Title: POLDIP3 DNA polymerase delta interacting protein 3 in Bos taurus

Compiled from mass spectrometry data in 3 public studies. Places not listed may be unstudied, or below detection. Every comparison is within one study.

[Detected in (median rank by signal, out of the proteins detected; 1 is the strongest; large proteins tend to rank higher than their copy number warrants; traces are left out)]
* MDBK cells [no. 1300 of 3100 (1 study)]
* MDBK cells (Bos taurus with Caprine alphaherpesvirus 1) [no. 1300 of 3100 (1 study)]
* cumulus cells [no. 1300 of 2100 (1 study)]
* anterior pituitary [no. 1900 of 3800 (1 study)]